Mitochondrial import inner membrane translocase subunit TIM16 (Pam16), Mus musculus

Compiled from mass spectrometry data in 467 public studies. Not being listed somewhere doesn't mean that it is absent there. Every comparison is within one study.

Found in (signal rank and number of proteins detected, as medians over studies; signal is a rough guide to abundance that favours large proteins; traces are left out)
- hepatoma cells — #1000 of 8600 (1 study)
- muscle-tendon junction — #660 of 3400 (1 study)
- kidney tubules — #1000 of 6100 (2 studies, 880 to 1200)
- Neuro-2a cells — #980 of 5200 (4 studies, 620 to 2000)
- metaphase II oocytes — #580 of 1600 (1 study)
- sperm — #950 of 4200 (3 studies, 920 to 1800)
- hepatocytes — #1100 of 5300 (4 studies, 850 to 2400)
- quadriceps muscle — #980 of 4200 (2 studies, 600 to 1400)
- fetal liver HSPCs — #980 of 3800 (1 study)
- full-grown oocytes — #910 of 3200 (2 studies, 750 to 1100)
- hematopoietic progenitor cells — #1300 of 6600 (1 study)
- heart infarct border zone — #890 of 2900 (1 study)
- J774A.1 cells — #1300 of 5900 (1 study)
- right ventricle — #1200 of 4900 (3 studies, 1000 to 1300)
- 1-cell embryo — #660 of 1500 (1 study)
- left ventricle — #1200 of 4800 (5 studies, 920 to 1600)
- cardiomyocytes — #1300 of 5500 (3 studies, 540 to 1600)
- Purkinje cells — #900 of 2600 (1 study)
- GT1-7 cells — #1100 of 3700 (1 study)
- gonadal white adipocytes — #1600 of 7600 (1 study)
- oocytes — #940 of 2800 (4 studies, 730 to 2200)
- oocytes and preimplantation embryos — #910 of 2600 (1 study)
- small intestine — #1500 of 6900 (1 study)
- cultured hippocampal neurons — #1200 of 4400 (1 study)
- brown adipose tissue — #1300 of 4600 (9 studies, middle half 870 to 1700)
- soleus muscle — #1300 of 4800 (5 studies, 960 to 1500)
- Hepa 1-6 cells — #1500 of 6100 (2 studies, 610 to 2400)
- small intestine epithelium — #1400 of 4900 (1 study)
- MII oocytes — #1400 of 5200 (3 studies, 1200 to 1800)
- liver-recruited macrophages — #1400 of 4600 (1 study)
- tendon — #1200 of 3600 (1 study)
- skeletal muscle fibers — #820 of 1700 (2 studies, 780 to 860)
- heart — #1300 of 3900 (29 studies, middle half 960 to 1800)
- MEF cells — #1500 of 5100 (1 study)
- Pfa1 cells — #1400 of 4100 (1 study)
- cortex — #1700 of 6700 (1 study)
- round spermatids — #1700 of 6100 (2 studies, 1400 to 2000)
- small cell lung cancer cells — #1600 of 5700 (1 study)
- NSC-34 cells — #1700 of 6300 (1 study)
- left atrium — #1600 of 5300 (2 studies, 1300 to 1900)
- blastocyst — #1500 of 4300 (4 studies, 1300 to 2400)
- C2C12 myotubes — #1600 of 5300 (2 studies, 1600 to 1700)
- RAW264.7 cells (Mus musculus with Streptococcus suis) — #1200 of 2800 (1 study)
- germinal vesicle oocytes — #1400 of 3800 (2 studies, 590 to 2200)
- right atrium — #1700 of 5500 (2 studies, 1300 to 2000)
- cecal submucosal edema — #1100 of 2100 (1 study)
- intestinal epithelial cells — #2000 of 7300 (1 study)
- glomerulus — #1800 of 6200 (4 studies, 680 to 4200)
- CD4+ T cells — #2000 of 7100 (6 studies, 1400 to 3900)
- morula — #1500 of 4300 (2 studies, 640 to 2500)
- 2-cell embryo — #900 of 1500 (1 study)
- primary hepatocytes — #1700 of 4900 (2 studies, 1300 to 2000)
- late 1-cell embryo — #1700 of 5200 (2 studies, 1300 to 2100)
- mIMCD-3 cells — #1700 of 5100 (2 studies, 870 to 2600)
- CD8+ T cells — #2000 of 6500 (12 studies, middle half 1400 to 2500)
- late 2-cell embryo — #1800 of 5200 (2 studies, 1500 to 2100)
- pluripotent stem cells — #2100 of 7000 (1 study)
- Y1 cells — #1500 of 3400 (1 study)
- colon — #2500 of 8800 (3 studies, 1600 to 3800)
- RAW264.7 cells — #2100 of 6200 (1 study)
- subcutaneous adipose tissue — #2500 of 8700 (1 study)
- embryo — #2000 of 5400 (2 studies, 1100 to 2900)
- 8-cell embryo — #1400 of 2400 (3 studies, 830 to 2500)
- visceral adipose tissue — #2600 of 8700 (1 study)
- pancreas — #2400 of 7400 (2 studies, 2200 to 2600)
- gastrocnemius muscle — #1800 of 4100 (3 studies, 620 to 1900)
- testis — #2200 of 5900 (7 studies, 340 to 5800)
- heart left ventricle — #2000 of 4600 (4 studies, 1300 to 3200)
- Ba/F3 cells — #2000 of 4900 (3 studies, 1600 to 2400)
- frontal cortex — #1900 of 4200 (1 study)
- T cells — #2300 of 6100 (3 studies, 1900 to 2700)
- liver — #2100 of 5200 (65 studies, middle half 1600 to 2700)
- skeletal muscle — #1800 of 3500 (10 studies, middle half 1600 to 2100)
- cortical neurons — #2400 of 6500 (4 studies, 1500 to 5000)
- 3T3-L1 adipocytes — #1400 of 2200 (1 study)
- immortalized bone marrow-derived macrophages — #2000 of 4300 (4 studies, 1800 to 2600)
- BMA3.1A7 cells — #2300 of 5500 (1 study)
- ovary — #2500 of 6900 (2 studies, 2000 to 3000)
- intestinal crypts — #2000 of 4100 (1 study)
- primary myoblasts — #2200 of 5000 (2 studies, 1800 to 2600)
- neuroblastoma tumor — #2800 of 8200 (2 studies, 2700 to 2900)
- fibroblasts — #2800 of 7900 (1 study)
- immortalized macrophages — #1800 of 3400 (2 studies, 1000 to 2700)
- brain endothelial cells — #1900 of 3700 (2 studies, 1600 to 2300)
- cortical cultures — #2100 of 4200 (1 study)
- cerebellum — #2600 of 6500 (4 studies, 2000 to 3800)
- adipose tissue — #2600 of 6500 (1 study)
- proximal colon — #2500 of 5900 (1 study)
- lens — #1800 of 3200 (1 study)
- cancer-associated fibroblasts — #2400 of 5500 (1 study)
- B16-F10 cells — #2800 of 7400 (1 study)
- thalamus — #3000 of 8800 (1 study)
- colon epithelium (Mus musculus with Citrobacter rodentium) — #2600 of 6300 (1 study)
- kidney glomerulus — #3000 of 8800 (1 study)
- Th17 cells — #2200 of 4600 (2 studies, 2000 to 2400)
- pancreatic cancer cells — #2700 of 7100 (1 study)
- cortical cultures (Mus musculus with Human alphaherpesvirus 1) — #2100 of 4100 (1 study)
- BV-2 cells — #2800 of 7100 (2 studies, 1500 to 4100)
- LM3 cells — #2500 of 5800 (1 study)
- Hoxb8 progenitor cells — #2300 of 4800 (1 study)
- ileum — #2600 of 6100 (1 study)
- hypothalamus — #2800 of 6700 (4 studies, 2700 to 3600)
- cerebral cortex — #2700 of 6600 (9 studies, middle half 2200 to 3200)
- neural stem cells — #2700 of 6200 (2 studies, 1900 to 3400)
- CGR8 cells — #2600 of 6000 (1 study)
- hippocampus — #2500 of 5300 (19 studies, middle half 2300 to 3200)
- embryonic fibroblasts — #2800 of 6600 (16 studies, middle half 2000 to 3500)
- diaphragm — #2700 of 6100 (1 study)
- kidney medullary cells — #2200 of 4200 (1 study)
- retina — #2400 of 4800 (7 studies, 1300 to 3000)
- pancreatic epithelial cells — #2500 of 5400 (1 study)
- cytotoxic T cells — #2800 of 6600 (5 studies, 2100 to 3200)
- lung tumor — #2400 of 5000 (2 studies, 2300 to 2600)
- mixed forebrain culture — #2000 of 3300 (1 study)
- B16 cells — #2600 of 5600 (1 study)
- embryonic stem cells — #2500 of 5000 (24 studies, middle half 2100 to 2700)
- spermatogonia — #2700 of 5900 (2 studies, 2300 to 3100)
- muscle — #2100 of 3500 (1 study)
- N9 microglia — #2800 of 6300 (1 study)
- osteoclasts — #2100 of 3400 (1 study)
- blood progenitor cells — #3200 of 8300 (1 study)
- kidney — #2700 of 5800 (18 studies, middle half 2200 to 2900)
- cultured microglia — #3000 of 7000 (1 study)
- NIH-3T3 cells — #2700 of 5800 (4 studies, 2200 to 3500)
- distal colon — #2800 of 6000 (1 study)
- intestine — #3100 of 7600 (3 studies, 2600 to 3300)
- thymus — #3200 of 7800 (3 studies, 2400 to 5000)
- bEnd.3 cells — #2600 of 5300 (2 studies, 2600 to 2700)
- gonadal adipose tissue — #2900 of 6400 (1 study)
- colon epithelial cells — #2500 of 4700 (5 studies, 1900 to 3900)
- striatum — #2800 of 5700 (5 studies, 2600 to 5000)
- pancreatic islets — #3100 of 7200 (4 studies, 1900 to 5200)
- lymph node T cells — #3100 of 7000 (1 study)
- dentate gyrus granule cell layer — #2300 of 3700 (1 study)
- gastric epithelial cells — #2500 of 4400 (1 study)
- MH22a cells — #3000 of 6300 (1 study)
- microglia — #3000 of 6300 (3 studies, 2200 to 3100)
- spermatocytes — #3200 of 7000 (1 study)
- pancreatic cancer organoids — #2700 of 5100 (1 study)
- brain — #3100 of 6400 (20 studies, middle half 2400 to 3300)
- embryonic cerebral cortex — #3100 of 6200 (2 studies, 3000 to 3200)
- splenic red pulp macrophages — #3200 of 6400 (1 study)
- hippocampal CA pyramidal cell layer — #2400 of 3800 (1 study)
- somites — #3500 of 7500 (1 study)
- pericytes — #2900 of 5000 (1 study)
- alveolar macrophages — #2600 of 4000 (1 study)
- jejunum — #3600 of 7600 (2 studies, 3400 to 3700)
- astrocytes — #3400 of 6800 (2 studies, 2000 to 4700)
- intestinal organoids — #3000 of 5300 (2 studies, 2200 to 3800)
- subcutaneous white adipose tissue — #3200 of 6100 (3 studies, 3200 to 3400)
- back skin — #2500 of 3600 (1 study)
- epididymal white adipose tissue — #3200 of 6100 (2 studies, 2700 to 3800)
- aorta — #2700 of 4200 (2 studies, 2400 to 2900)
- posterior presomitic mesoderm — #3600 of 7400 (1 study)
- Paneth cells — #2900 of 4600 (1 study)
- preCFU-E bone marrow progenitors — #2800 of 4400 (1 study)
- spinal cord stem cell cultures — #3000 of 4900 (1 study)
- retinal progenitor cells — #3000 of 4700 (1 study)
- Paneth cells (Mus musculus with Salmonella enterica) — #2900 of 4600 (1 study)
- lung fibroblasts — #3700 of 7100 (1 study)
- anterior presomitic mesoderm — #3800 of 7500 (1 study)
- prefrontal cortex — #3500 of 6200 (3 studies, 2400 to 4100)
- dorsal root ganglion — #4200 of 8800 (2 studies, 3300 to 5000)
- macrophages — #3300 of 5500 (2 studies, 2800 to 3800)
- dentate gyrus — #3100 of 4700 (1 study)
- bone marrow-derived macrophages — #3600 of 6400 (4 studies, 2100 to 4500)
- preosteoclasts — #3300 of 5600 (1 study)
- MIN6 cells — #4100 of 8300 (1 study)
- cardiac outflow tract — #3600 of 6200 (1 study)
- head — #3400 of 5800 (1 study)
- peritoneal exudate cells — #3100 of 4700 (1 study)
- γδT17 cells — #3600 of 6100 (1 study)
- gastruloids — #3300 of 5000 (1 study)
- spleen — #4300 of 8100 (7 studies, 2500 to 4900)
- femur — #3800 of 6200 (1 study)
- pelvis — #3800 of 6100 (1 study)
- bone marrow — #4200 of 7600 (2 studies, 4100 to 4300)
- LLC cells — #3600 of 5500 (1 study)
- cortical astrocytes — #4000 of 6500 (1 study)
- large intestine — #4300 of 7300 (1 study)
- activated B cells — #4400 of 7800 (2 studies, 3200 to 5600)
- tenocytes — #4000 of 6200 (1 study)
- spinal cord neural stem cells — #3700 of 5400 (1 study)
- lung — #4500 of 7400 (8 studies, middle half 3900 to 4900)
- forearm bone — #4200 of 6400 (1 study)
- Th2 cells — #4500 of 7200 (2 studies, 4200 to 4800)
- glomeruli — #5300 of 9700 (1 study)
- stomach — #4700 of 7700 (2 studies, 3800 to 5600)
- hippocampal neurons — #4800 of 8000 (1 study)
- mast cells — #4400 of 6600 (1 study)
- spinal cord macrophages — #5100 of 8400 (1 study)
- ML-1 cells — #4800 of 7100 (1 study)
- forebrain — #5100 of 7600 (1 study)
- thoracic aorta — #5200 of 7900 (1 study)
- IMG microglial cells — #5200 of 7700 (2 studies, 5100 to 5300)
- primary neurons — #5900 of 9200 (1 study)

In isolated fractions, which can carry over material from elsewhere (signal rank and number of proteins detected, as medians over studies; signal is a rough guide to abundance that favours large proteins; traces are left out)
- brown adipocytes, mitochondria — #300 of 3200 (1 study)
- brown adipose tissue, mitochondria — #280 of 1300 (4 studies, 120 to 920)
- skeletal muscle, mitochondria — #290 of 1000 (1 study)
- liver, mitochondria — #490 of 2200 (2 studies, 300 to 690)
- kidney, mitochondria — #430 of 1600 (1 study)
- hippocampus, autophagic vesicles — #550 of 1800 (1 study)
- brain, mitochondria — #740 of 3100 (1 study)
- heart, membranes — #730 of 2700 (1 study)
- GT1-7 cells, mitochondria — #870 of 3400 (1 study)
- GT1-7 cells, light organelle pellet — #880 of 3500 (1 study)
- stem cells, chromatin — #980 of 4300 (1 study)
- embryonic stem cells, nucleus — #1400 of 6700 (1 study)
- mesothelial cells, membranes — #1600 of 6000 (1 study)
- small intestinal epithelial cells, membranes — #1800 of 6400 (1 study)
- bone marrow, membranes — #2200 of 8500 (1 study)

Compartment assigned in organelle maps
- mitochondrion — cortical neurons, primary neurons, liver, E14TG2a cells

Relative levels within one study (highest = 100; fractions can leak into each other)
- metaphase II oocytes 100, germinal vesicle oocytes 99, 1-cell embryo 75, blastocyst 50, down to morula 14
- left ventricle 100, right ventricle 100, left atrium 36, right atrium 36
- kidney 100, lung 36, thymus 32, spleen 28
- MII oocytes 100, late 2-cell embryo 83, late 1-cell embryo 73, blastocyst 72, down to 4-cell embryo 43
- BV-2 cells 100, cultured microglia 29, microglia 20
- heart 100, brain 60, liver 58, kidney 57, down to small intestine 20
- fractions of neural stem cells: nucleus 100, whole 40, cytosol 27
- fractions of 4T1 cells: motile vesicles 100, blebbisomes 53, 2800 g pellet 51, large extracellular vesicles 8, down to small extracellular vesicles 2

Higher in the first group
- primary B cells from mouse lymph nodes, activated in culture | LPS + IL-4 stimulation vs naive | 3.3-fold (n=3)
- primary B cells from mouse lymph nodes | activated vs naive | 2.5-fold (n=3)
- CD19+ B cells sorted from lymph nodes of adult C57BL/6 mice | LPS and IL-4 (24 h) vs naive | 2.9-fold (n=3)
- B cells purified from lymph nodes of adult C57BL/6 mice | anti-CD40 (40 h) vs naive | 2.5-fold (n=3)
- B cells purified from lymph nodes of adult C57BL/6 mice | anti-CD40 + IL-4 (40 h) vs naive | 4.7-fold (n=3)
- B cells purified from lymph nodes of adult C57BL/6 mice | anti-IgM (40 h) vs naive | 3.7-fold (n=3)
- B cells purified from lymph nodes of adult C57BL/6 mice | anti-IgM + anti-CD40 (40 h) vs naive | 4.7-fold (n=3); this study has 2 more such comparisons
- crude mitochondrial fraction from brown adipose tissue of adult mice | cold (6 °C) for 3 days vs thermoneutrality (30 °C) | 2.4-fold (n=3)
- crude mitochondrial fraction from brown adipose tissue of adult mice | cold (6 °C) for 7 days vs thermoneutrality (30 °C) | 2.4-fold (n=3)
- primary CD4+ T cells from mice transduced with an empty vector | CD3/CD28 activation for 24 h vs non-stimulated, empty vector | 1.9-fold (n=4)
- primary CD4+ T cells from mice transduced with an empty vector | CD3/CD28 activation for 48 h vs non-stimulated, empty vector | 1.8-fold (n=4)
- mouse embryonic fibroblasts and early iPSC colonies during reprogramming with Yamanaka factors | CYLD-deficient vs wild-type, day 3 of reprogramming | 1.5-fold (n=3)
- ultrapure mitochondria isolated from hearts of 11-week-old mice | Ssbp1 knockout vs control | 1.9-fold (n=5)
- ultrapure mitochondria isolated from hearts of 17-week-old mice | Ssbp1 knockout vs control | 2.3-fold (n=5)
- Percoll-purified mitochondria from hearts of mice | Polrmt knockout vs control | 1.7-fold (n=9)
- Percoll-purified mitochondria from hearts of mice | Tfam knockout vs control | 1.7-fold (n=2)
- Percoll-purified mitochondria from hearts of mice | Mterf4 knockout vs control | 1.8-fold (n=4)
- Percoll-purified mitochondria from hearts of mice | Twnk knockout vs control | 1.8-fold (n=3)
- intestinal epithelial cells isolated from the colon of mice | wild-type Citrobacter rodentium infection vs uninfected | 1.4-fold (n=2)
- cultured mouse keratinocytes co-cultured with dermal fibroblasts | Foxn1 overexpression vs GFP control, both in normoxia | 1.8-fold
- cultured mouse keratinocytes co-cultured with dermal fibroblasts | Foxn1 overexpression vs GFP control, both in hypoxia | 2-fold
- kidney of C57BL/6J mice | 4 weeks vs 1 week of age | 1.9-fold (n=10)
- liver tissue of adult male C57BL/6N mice on a chow diet | IMT vs vehicle, both on a chow diet | 1.9-fold (n=3)
- liver tissue of adult male C57BL/6N mice on a high-fat diet | IMT vs vehicle, both on a high-fat diet | 2-fold (n=3)
- ultrapure mitochondria isolated from liver of adult male C57BL/6N mice on a chow diet | IMT vs vehicle, both on a chow diet | 1.9-fold (n=3)
- ultrapure mitochondria isolated from liver of adult male C57BL/6N mice on a high-fat diet | IMT vs vehicle, both on a high-fat diet | 1.9-fold (n=3)
- liver of mice | liver-specific Lonp1 knockout vs wild type | 3-fold (n=3)
- cultured primary mouse mast cells | IgE and IL-4 vs untreated | 1.7-fold (n=4)
- naive CD4+ T cells purified from spleens of mice | 24 h activation with anti-CD3/CD28 vs resting, young mice | 4.8-fold (n=3)
- mouse NIH-3T3 fibroblasts | valinomycin vs vehicle | quantified only in Valinomycin (n=3)
- mouse NIH/3T3 fibroblasts | cycloheximide vs control | 1.6-fold (n=4)
- oocytes isolated from mouse ovaries | postnatal day 15 vs day 10 | 2.6-fold (n=6)
- YFP-high sorted Purkinje neurons of mice | Mfn2 knockout vs control, at 8 weeks | 2.3-fold (n=3)
- sorted male germ cells from mouse testis | zygotene vs leptotene spermatocytes | 2.4-fold (n=3)
- sorted male germ cells from mouse testis | early pachytene vs zygotene spermatocytes | 1.7-fold (n=3)
- subcutaneous white adipose tissue of male C57BL/6J mice | cold (5 °C) vs thermoneutral (30 °C), 3 weeks | 2.4-fold (n=5)

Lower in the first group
- blastocysts from C57BL/6J female x PWK/PhJ male mice, cultured in vitro from 8-cell embryos vs full-grown oocytes of C57BL/6J female mice | blastocyst vs full-grown oocyte | 3.7-fold (n=2)
- in vitro activated cytotoxic T lymphocytes from mouse, maintained in IL-2 | Usp30 knockout vs wild type, IL-2 maintained | 1.8-fold (n=4)
- in vitro activated cytotoxic T lymphocytes from mouse, maintained in IL-2 | Usp30 knockout vs wild type, both restimulated with anti-CD3 for 4.5 h | 1.8-fold (n=4)
- in vitro activated cytotoxic T lymphocytes from mouse, maintained in IL-2 | Usp30 knockout vs wild type, both restimulated with anti-CD3 for 4.5 h plus cycloheximide | 2.3-fold (n=4)
- in vitro activated cytotoxic T lymphocytes from mouse, maintained in IL-2 | cycloheximide vs none, during 4.5 h anti-CD3 restimulation, Usp30 knockout | 1.5-fold (n=4)
- mouse embryonic stem cell-derived gastruloids | 120 h vs 0 h | 1.7-fold (n=3)
- heart tissue of mice | heterozygous Chchd10 mutant knock-in vs wild type | 1.7-fold (n=4)
- hippocampus of 10-week-old male mice | CMTR1 conditional knockout (Emx1-Cre) vs wild type | 1.3-fold (n=4)
- neutrophils differentiated from mouse Hoxb8 cells for 4 days vs mouse Hoxb8 cell-derived progenitors, before differentiation | day 4 neutrophils vs day 0 progenitors, control cells | 2.3-fold (n=3)
- immortalized bone-marrow-derived macrophages from mice | Pam3CSK4 priming then transfected Kdo2-lipid A vs untreated | quantified only in Untreated (n=3)
- immortalized bone-marrow-derived macrophages from mice | Pam3CSK4 priming then transfected lipid IVa vs untreated | quantified only in Untreated (n=3)
- kidney of adult mice | unilateral ureteral obstruction vs sham operation | quantified only in Sham (n=5)
- cytoplasmic fraction of livers from 3-month-old C57BL/6 mice | hepatocyte-specific Atg7 knockout vs control | 1.7-fold
- neural stem cells differentiated in culture from mouse embryonic stem cells with a degron-tagged Mettl9 | dTAGV-1 (48 h) vs DMSO | 1.5-fold (n=5)
- sorted male germ cells from mouse testis | early diplotene vs late pachytene spermatocytes | 1.8-fold (n=3)

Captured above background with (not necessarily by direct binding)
- BiCAP GFP-trap pull-downs of FAM134B1-Venus fragment complexes from C2C12 myotubes | FAM134B1/FAM134B2 complex pull-down vs uninduced control | 4.2-fold (n=4)
- anti-FLAG pull-downs from Atg7 knockout mouse embryonic fibroblasts | ATG7(2) pull-down vs empty vector pull-down | 2.3-fold (n=3)

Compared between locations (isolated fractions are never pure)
- extracellular vesicles from mouse 4T1 breast cancer cells | MoVes vs small EVs | 67-fold higher (n=3)
- extracellular vesicles from mouse 4T1 breast cancer cells | MoVes vs large EVs | 9.6-fold higher (n=3)
- Salmonella-infected cecal mucosa of adult C57BL/6 mice, laser-capture microdissected, day 3 after infection | FnBPA5-positive vs FnBPA5-negative regions | 2.7-fold lower (n=4)
- Mus musculus | dorsal spinal cord vs dorsal root ganglia | 1.7-fold higher (n=6)
- Mus musculus | kidney vs brain | 1.4-fold higher (n=2)
- heart tissue of mice | left atrium vs left ventricle | 2.5-fold lower (n=3)
- Mus musculus | lung vs kidney | 3.1-fold lower (n=3)
- Mus musculus nuclear extract | lung vs liver, ZT7 | 1.7-fold lower (n=3)
- Mus musculus nuclear extract | lung vs liver, ZT10 | 3.1-fold lower (n=3)
- mouse neural stem cells | nucleus vs whole cell input | 2.4-fold higher (n=4)
- mouse neural stem cells | nucleus vs cytosol | 3.7-fold higher (n=4)
- heart tissue of mice | right atrium vs right ventricle | 2.8-fold lower (n=3)
- soleus muscle of mice, dissected into parts | tendon vs central muscle | 3-fold lower (n=4)
- soleus muscle of mice, dissected into parts | tendon vs muscle-tendon junction | 2.5-fold lower (n=4)

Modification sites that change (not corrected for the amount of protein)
- S69 phosphorylation (Q9CQV1): quiescent primary lung fibroblasts from mice, grown to confluence in culture | 450 mOsm/l medium vs 350 mOsm/l control, both at 37 °C | 1.4-fold lower (n=2)